Bacteroides thetaiotaomicron Large ribosomal subunit protein bL27 (rpmA)

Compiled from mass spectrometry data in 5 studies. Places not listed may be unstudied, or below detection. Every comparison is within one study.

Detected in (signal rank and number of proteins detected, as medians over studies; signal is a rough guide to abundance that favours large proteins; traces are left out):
cultured cells (Bacteroides thetaiotaomicron with Agathobacter rectalis)  #54 of 2000 (1 study)
cultured cells  #94 of 1900 (4 studies, 52 to 810)

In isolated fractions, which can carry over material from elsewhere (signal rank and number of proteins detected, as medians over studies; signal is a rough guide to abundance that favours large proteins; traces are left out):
cultured cells, membranes  #660 of 3200 (1 study)

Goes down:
whole cells of Bacteroides thetaiotaomicron VPI-5482; rokA deletion in ppGpp0 background vs ppGpp0 alone: 1.9x (n=6)